## Dicarboxylate transport domain-containing protein (ZMO0664) in Zymomonas mobilis

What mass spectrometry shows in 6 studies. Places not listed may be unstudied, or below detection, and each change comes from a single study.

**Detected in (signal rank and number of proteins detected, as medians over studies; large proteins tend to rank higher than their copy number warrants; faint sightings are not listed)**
cultured cells — #840 of 1500 (6 studies, 690 to 900)

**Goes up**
cellobiose-adapted growth vs glucose growth — cell pellets of Zymomonas mobilis ZM4 expressing Caulobacter crescentus glycosyl hydrolase GH3 — 2.1-fold (n=3)
sucrose-adapted growth vs glucose growth — cell pellets of Zymomonas mobilis ZM4 expressing Caulobacter crescentus glycosyl hydrolase GH3 — 2.6-fold (n=3)
cellobiose-adapted growth vs glucose growth — extracellular fraction (culture supernatant) of Zymomonas mobilis ZM4 expressing Caulobacter crescentus glycosyl hydrolase GH3 — 1.8-fold (n=3)

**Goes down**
25% hydrolysate vs minimal medium — Zymomonas mobilis ZM4 cultures grown anaerobically — 1.6-fold (n=3)
50% hydrolysate vs minimal medium — Zymomonas mobilis ZM4 cultures grown anaerobically — 1.8-fold (n=3)
100% hydrolysate vs minimal medium — Zymomonas mobilis ZM4 cultures grown anaerobically — 1.9-fold (n=3)
0.15 M isobutanol vs untreated minimal medium — Zymomonas mobilis ZM4 cultures grown anaerobically — 12-fold (n=4)